URB1, Nucleolar pre-ribosomal-associated protein 1 in Homo sapiens (entries 1 to 258 of 516)

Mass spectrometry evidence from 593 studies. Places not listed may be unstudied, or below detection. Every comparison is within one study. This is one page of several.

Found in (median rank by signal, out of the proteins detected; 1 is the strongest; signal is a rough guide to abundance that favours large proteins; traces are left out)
• D283 Med cells — #420 of 9600 (1 study)
• LM2 cells — #500 of 7400 (1 study)
• TEX cells — #490 of 6800 (1 study)
• OCI-Ly1 cells — #740 of 7900 (1 study)
• K029A cells — #680 of 6600 (1 study)
• NCI-H929 cells — #780 of 8500 (1 study)
• KYSE-270 cells — #810 of 8300 (1 study)
• JJN-3 cells — #820 of 8400 (1 study)
• NALM-6 cells — #810 of 8100 (1 study)
• 143B cells — #620 of 4500 (1 study)
• T2 cells — #720 of 4700 (1 study)
• cultured breast cell line — #890 of 6900 (1 study)
• A549 cells (Homo sapiens with Human adenovirus C serotype 5) — #820 of 5600 (1 study)
• ovarian clear cell carcinoma cells — #890 of 6100 (1 study)
• OVCAR-8 cells — #920 of 6300 (2 studies, 310 to 1500)
• A673 cells — #930 of 5900 (2 studies, 390 to 1500)
• VM-Cub-1 cells — #600 of 2400 (1 study)
• cultured cancer cells — #1100 of 8300 (1 study)
• RC-K8 cells — #1100 of 7800 (1 study)
• HCCLM3 cells — #990 of 5800 (1 study)
• HL-60 cells — #980 of 5500 (4 studies, 520 to 2300)
• MEL202 R625G-DEG cells — #1200 of 7900 (1 study)
• OV231 cells — #1200 of 7200 (1 study)
• SNU-C5 cells (Homo sapiens with Escherichia coli) — #1400 of 9100 (1 study)
• NCI-H1568 cells — #1200 of 7200 (1 study)
• naive pluripotent stem cells — #960 of 4300 (1 study)
• Burkitt lymphoma tumor — #1000 of 4900 (1 study)
• LS180 cells — #1600 of 11000 (1 study)
• tumor pericytes — #1100 of 5600 (1 study)
• SNU-C5 cells — #1400 of 8000 (1 study)
• KBM-7 cells — #1400 of 7500 (1 study)
• 1321N1 cells — #1700 of 11000 (1 study)
• SU.86.86 cells — #1500 of 7900 (1 study)
• MDA-MB-231-LM2 cells — #1300 of 5600 (1 study)
• LS1034 cells — #1500 of 7900 (1 study)
• A549 cells (Homo sapiens with Influenza B virus) — #1300 of 5300 (1 study)
• MIA PaCa-2 cells — #1400 of 6100 (8 studies, middle half 1200 to 2400)
• PSN1 cells — #1700 of 8900 (1 study)
• GP2d cells — #1400 of 6200 (1 study)
• N/TERT-1 keratinocytes — #1500 of 6900 (1 study)
• SK-BR-3 cells — #1400 of 5600 (1 study)
• TIG-3 cells — #1600 of 6700 (1 study)
• PLB-985 cells — #1500 of 5900 (1 study)
• ML-2 cells — #1500 of 5800 (1 study)
• low-grade serous ovarian cancer cells — #1100 of 3400 (1 study)
• KG-1 cells — #1500 of 6000 (1 study)
• Flp-In T-REx 293 cells — #1800 of 8300 (1 study)
• JeKo-1 cells — #1500 of 5500 (1 study)
• pancreatic cancer cells — #1600 of 6300 (3 studies, 1300 to 3700)
• embryonic stem cells — #1800 of 8000 (4 studies, 1300 to 2600)
• cancer cell lines — #1600 of 6600 (1 study)
• iPSC-derived cardiac cells — #1700 of 6800 (1 study)
• RKO cells — #1600 of 5600 (8 studies, middle half 1300 to 2200)
• Huh7 cells (Homo sapiens with MERS coronavirus) — #1800 of 6900 (1 study)
• NB4 cells — #1700 of 6000 (1 study)
• Kasumi-1 cells — #1600 of 5200 (2 studies, 1400 to 1700)
• MO3.13 cells — #1100 of 2400 (2 studies, 840 to 1300)
• 1BR3-hTERT cells — #1900 of 7400 (1 study)
• BE(2)-C cells — #1900 of 7400 (1 study)
• SIG-M5 cells — #1700 of 5800 (1 study)
• RS4;11 cells — #1700 of 5800 (1 study)
• LS174T cells — #1700 of 6000 (1 study)
• Huh7 xenograft tumor (Homo sapiens with Mus musculus) — #1500 of 4400 (1 study)
• BT-20 cells — #2000 of 8100 (1 study)
• UT-7 cells — #1700 of 5900 (1 study)
• OV81.2 cells — #1900 of 7200 (1 study)
• breast tumor — #1500 of 4400 (2 studies, 770 to 2200)
• RH36 cells — #1500 of 4300 (1 study)
• HEL92.1.7 cells — #1700 of 5800 (1 study)
• K562 cells — #1800 of 6200 (17 studies, middle half 1100 to 2400)
• OE33 cells — #1600 of 4600 (2 studies, 1200 to 2000)
• Ewing sarcoma xenograft tumors (Homo sapiens with Mus musculus) — #1700 of 5600 (1 study)
• SD-1 cells — #1800 of 5700 (1 study)
• proximal tubular epithelial cells — #1900 of 6400 (1 study)
• KM12 cells — #1700 of 5500 (2 studies, 980 to 2500)
• trophectoderm-like cells — #2200 of 8600 (1 study)
• 293T cells — #2100 of 7600 (1 study)
• HaCaT cells — #2200 of 8400 (3 studies, 2000 to 3600)
• OCI-AML5 cells — #1800 of 5900 (1 study)
• MDA-MB-468 cells — #1900 of 6200 (4 studies, 1600 to 2500)
• 293T cells (Homo sapiens with Severe acute respiratory syndrome coronavirus 2) — #2100 of 7600 (1 study)
• PEO1 cells — #1900 of 6300 (1 study)
• SK-MEL-28 cells — #2600 of 11000 (1 study)
• colorectal cancer organoids — #2000 of 6300 (2 studies, 1200 to 2700)
• HT-1080 cells — #2000 of 6600 (4 studies, 1100 to 3400)
• Huh7 cells (Homo sapiens with Severe acute respiratory syndrome coronavirus 2) — #2100 of 7600 (1 study)
• giant cell tumor of bone cells — #2100 of 7000 (1 study)
• HMC3 cells — #2300 of 8100 (2 studies, 1600 to 2900)
• EOL-1 cells — #1900 of 5900 (1 study)
• MM6 cells — #2000 of 5900 (1 study)
• NCI-H2030 cells — #2000 of 6200 (1 study)
• osteosarcoma cells — #2200 of 7100 (1 study)
• Hs 578T cells — #2000 of 5800 (1 study)
• CD4+ T cells — #2300 of 7700 (2 studies, 1200 to 3300)
• Mono-Mac-6 cells — #2000 of 6000 (1 study)
• KG-1a cells — #2000 of 6000 (1 study)
• Jurkat cells — #2100 of 6500 (13 studies, middle half 1900 to 2800)
• KM12L4a cells — #2000 of 5600 (1 study)
• CHP-212 cells — #1100 of 1900 (1 study)
• SK-N-BE(2) cells — #1900 of 5600 (1 study)
• UM-UC-3 cells — #1700 of 4100 (2 studies, 1600 to 1800)
• SUM159PT cells — #2000 of 5600 (5 studies, 1300 to 3200)
• urothelial tumoroids — #1600 of 3800 (1 study)
• Huh7 cells — #2300 of 7300 (8 studies, middle half 1900 to 2600)
• HEK293T cells (Homo sapiens with Severe acute respiratory syndrome coronavirus 2) — #1900 of 5200 (1 study)
• U-87 MG cells — #2400 of 7900 (2 studies, 2200 to 2500)
• ME-1 cells — #2000 of 5800 (1 study)
• acute myeloid leukemia cells — #1800 of 4300 (1 study)
• HCT116 cells — #2100 of 6000 (24 studies, middle half 1600 to 2600)
• Panc 10.05 cells — #2000 of 5500 (1 study)
• HMy2.C1R cells — #2400 of 7700 (1 study)
• iPSC-derived neuronal cells — #2400 of 7600 (1 study)
• OVCAR-3 cells — #2500 of 8700 (2 studies, 1400 to 3700)
• iPSC-derived neural cells — #2500 of 8300 (1 study)
• MCF-7 cells — #2400 of 7400 (11 studies, middle half 1600 to 4200)
• bladder cancer cell lines — #1900 of 4900 (1 study)
• A375 cells — #2100 of 6000 (10 studies, middle half 1500 to 2800)
• HEK293 cells — #2300 of 7100 (31 studies, middle half 1800 to 2800)
• NB1 cells — #2500 of 8300 (2 studies, 1400 to 3700)
• HEK293T cells — #2200 of 6300 (30 studies, middle half 1500 to 2600)
• A549 cells (Homo sapiens with Influenza A virus) — #2300 of 7100 (4 studies, 1600 to 3000)
• HAP1 cells — #2400 of 7100 (10 studies, middle half 1100 to 2700)
• HepG2 cells — #2300 of 7000 (16 studies, middle half 1800 to 3200)
• SK-N-BE(2) cells (Homo sapiens with Human alphaherpesvirus 3) — #2100 of 5600 (1 study)
• HaCaT cells (Homo sapiens with Human alphaherpesvirus 1) — #2100 of 5800 (1 study)
• pluripotent stem cells — #2100 of 5600 (1 study)
• T24 cells — #2500 of 7700 (2 studies, 1200 to 3800)
• MDA-MB-435 cells — #1300 of 2000 (1 study)
• A549 cells (Homo sapiens with Simian adenovirus Y25 with Severe acute respiratory syndrome coronavirus 2) — #2300 of 6400 (1 study)
• U2OS cells — #2300 of 6700 (12 studies, middle half 1300 to 3600)
• MDA-MB-231 cells — #2300 of 6300 (14 studies, middle half 1600 to 3000)
• SNU-423 cells — #2300 of 6600 (1 study)
• T-ALL cells — #2500 of 7500 (1 study)
• MCF10A cells — #2500 of 7200 (5 studies, 1200 to 4500)
• LM3 cells — #2100 of 5300 (1 study)
• SEM cells — #2600 of 8100 (1 study)
• A375R cells — #2200 of 5600 (1 study)
• MCF7 and T47D cells — #2500 of 7400 (1 study)
• ARPE-19 cells — #2700 of 8300 (1 study)
• SW1463 cells — #2700 of 8600 (1 study)
• GAMG cells — #2500 of 7000 (2 studies, 2400 to 2600)
• T-REx-293 cells — #2500 of 7100 (2 studies, 1700 to 3300)
• dermal microvascular endothelial cells — #2400 of 6700 (2 studies, 2300 to 2600)
• iPS cells — #1900 of 3800 (4 studies, 1600 to 4100)
• bone marrow mesenchymal stem cells — #2200 of 5500 (2 studies, 2100 to 2300)
• SKM-1 cells — #2300 of 6000 (1 study)
• Hep3B2.1-7 cells — #2400 of 6600 (1 study)
• OMM2.3 cells — #1700 of 3300 (1 study)
• cholangiocytes — #2600 of 7500 (1 study)
• RD cells — #2700 of 7700 (2 studies, 2300 to 3000)
• Calu-3 cells (Homo sapiens with Severe acute respiratory syndrome coronavirus 2) — #2600 of 7400 (3 studies, 2600 to 4800)
• liver sinusoidal endothelial cells — #2500 of 6800 (1 study)
• U937 cells — #2300 of 5800 (5 studies, 1600 to 3600)
• LP-1 cells — #2700 of 8100 (1 study)
• lung microvascular endothelial cells — #2100 of 4600 (1 study)
• Ramos cells — #2300 of 5500 (2 studies, 1400 to 3100)
• OCI-AML3 cells — #2000 of 4300 (3 studies, 1800 to 2700)
• A-498 cells — #2700 of 7400 (1 study)
• BT-474 cells — #2700 of 7700 (2 studies, 1800 to 3600)
• 451Lu cells — #2000 of 4000 (1 study)
• OCI-AML2 cells — #2300 of 5200 (2 studies, 2100 to 2500)
• Huh7 cells (Homo sapiens with SARS coronavirus) — #2500 of 6500 (1 study)
• induced pluripotent stem cells — #2800 of 7700 (14 studies, middle half 1900 to 3000)
• SET-2 cells — #2400 of 5900 (1 study)
• NT2-D1 cells — #2200 of 4800 (1 study)
• gastric cancer cell lines — #2800 of 7500 (1 study)
• A2780 cells — #2800 of 7600 (2 studies, 2600 to 3000)
• H460 cells — #2600 of 6500 (1 study)
• cervical squamous cell carcinoma cells — #2600 of 6300 (1 study)
• soleus muscle — #2500 of 5800 (1 study)
• H4 cells — #2300 of 5100 (1 study)
• NCI-H660 cells — #3200 of 9500 (1 study)
• kidney tubular epithelial cells — #3100 of 9200 (1 study)
• SW480 cells — #2700 of 6900 (7 studies, 2100 to 3900)
• SW620 cells — #2700 of 6800 (3 studies, 2600 to 3200)
• MOLT-4 cells — #2500 of 5600 (2 studies, 1600 to 3300)
• PL-21 cells — #2500 of 5700 (1 study)
• MKL-1 cells (Homo sapiens with Merkel cell polyomavirus) — #2100 of 3900 (1 study)
• prostate tumor orthograft (Homo sapiens with Mus musculus) — #1800 of 3100 (1 study)
• RCC4 cells — #2600 of 6300 (1 study)
• HFFF2 cells (Homo sapiens with Human betaherpesvirus 5) — #2700 of 6800 (1 study)
• Flp-In 293 cells — #2900 of 7700 (1 study)
• OPM-2 cells — #3000 of 8100 (1 study)
• skin tumor — #2000 of 3500 (2 studies, 120 to 3800)
• MOLM-13 cells — #2300 of 4800 (4 studies, 1400 to 3200)
• SK-MEL-147 cells — #3000 of 8000 (1 study)
• LGG275 astrocytoma cells — #2500 of 5300 (1 study)
• SF188 cells — #1800 of 2800 (1 study)
• EA.hy926 cells — #3000 of 7900 (2 studies, 2700 to 3300)
• urothelial cells (Homo sapiens with BK polyomavirus) — #2900 of 7500 (1 study)
• prostate cancer cells — #3100 of 8400 (2 studies, 2700 to 3500)
• A431 cells — #3000 of 8000 (2 studies, 2200 to 3900)
• A549 cells — #2800 of 6700 (20 studies, middle half 2400 to 3900)
• SaOS-2 cells — #2900 of 7000 (1 study)
• colon goblet cells — #2800 of 6800 (1 study)
• KMS-34 cells — #2300 of 4700 (1 study)
• umbilical vein endothelial cells — #2600 of 5900 (3 studies, 350 to 3300)
• colon organoids — #3000 of 7500 (1 study)
• HPAC cells — #2700 of 6100 (1 study)
• hTERT RPE-1 cells — #3100 of 7800 (2 studies, 1400 to 4800)
• THP-1 cells — #2700 of 5900 (12 studies, middle half 1800 to 3800)
• AML blasts — #2700 of 5800 (2 studies, 2200 to 3200)
• urothelial cells — #3000 of 7500 (1 study)
• osteoblasts — #2900 of 7100 (1 study)
• iPSC-derived cardiomyocytes — #3300 of 8800 (2 studies, 2600 to 3900)
• endothelial colony forming cells — #3200 of 8300 (1 study)
• HEK293 Flp-In cells — #3200 of 8400 (1 study)
• HCT-15 cells — #2600 of 5400 (1 study)
• BLM cells — #3100 of 7700 (1 study)
• THP-1 macrophages (Homo sapiens with Vaccinia virus) — #3000 of 7200 (1 study)
• brain endothelial cells — #3300 of 8500 (1 study)
• CHME3 cells — #2200 of 3800 (1 study)
• KM12C cells — #2900 of 6800 (1 study)
• peripheral blood AML blasts — #2600 of 5500 (1 study)
• SW480 and SW620 cells — #2200 of 3700 (1 study)
• SCaBER cells — #2600 of 5400 (1 study)
• peripheral blood leukemia cells — #2700 of 5600 (3 studies, 2100 to 2900)
• iPSC-derived myoblasts — #2700 of 5700 (1 study)
• MM.1S cells — #2800 of 5900 (7 studies, 1000 to 3800)
• mesangial cells — #3000 of 6800 (1 study)
• Caco-2 cells — #3000 of 6800 (3 studies, 2700 to 4700)
• kidney endothelial cells — #3400 of 8500 (1 study)
• lung endothelial cells — #3400 of 8500 (1 study)
• WaGa cells (Homo sapiens with Merkel cell polyomavirus) — #2400 of 4200 (1 study)
• HFFF-TERT fibroblasts (Homo sapiens with human cytomegalovirus) — #3200 of 7300 (1 study)
• bone marrow plasma cells — #2900 of 5900 (1 study)
• THP-1 macrophages — #3100 of 7100 (1 study)
• LNCaP cells — #3000 of 6400 (4 studies, 1900 to 4300)
• retinal pigment epithelium — #3200 of 7100 (1 study)
• BT-549 cells — #3200 of 7500 (1 study)
• blastocyst — #2800 of 5800 (1 study)
• HUVEC-CS cells — #2900 of 5900 (1 study)
• CuFi-5 cells — #2300 of 3700 (1 study)
• WM239A cells — #3200 of 7200 (1 study)
• cancer-associated fibroblasts — #3000 of 6400 (1 study)
• aortic endothelial cells — #3500 of 8600 (1 study)
• renal proximal tubular epithelial cells (Homo sapiens with BK polyomavirus) — #3300 of 7500 (1 study)
• transplanted colon organoids — #2600 of 4700 (1 study)
• DLD-1 cells — #3100 of 6600 (5 studies, 1400 to 3500)
• myotubes — #2700 of 4800 (1 study)
• COR-L24 cells — #3600 of 8500 (1 study)
• iPSC-derived endothelial cells — #3200 of 6700 (1 study)
• AML cells — #3000 of 5800 (4 studies, 460 to 4000)
• T cells — #2600 of 4600 (2 studies, 1900 to 3400)
• lentoid bodies — #3600 of 8700 (1 study)
• A549-ACE2 cells (Homo sapiens with Severe acute respiratory syndrome coronavirus 2) — #2900 of 5700 (3 studies, 1800 to 3100)
• HFFF2 cells — #3200 of 6700 (1 study)
• H441 cells — #3400 of 7700 (2 studies, 3300 to 3600)
• HUVEC — #3600 of 8500 (3 studies, 3600 to 5100)
• AsPC-1 cells — #3200 of 6700 (1 study)
• SH-SY5Y cells — #3500 of 8000 (10 studies, middle half 2800 to 4000)
• urothelial tumor cells — #2400 of 3700 (1 study)
• organotypic epidermis — #3200 of 6700 (1 study)
• renal proximal tubular epithelial cells — #3400 of 7500 (1 study)
• HT-29 cells — #3400 of 7500 (5 studies, 2200 to 4500)
• KM12SM cells — #3200 of 6700 (1 study)
• NCI-H1975 cells — #3600 of 7900 (1 study)
• DU145 cells — #3200 of 6200 (2 studies, 2100 to 4200)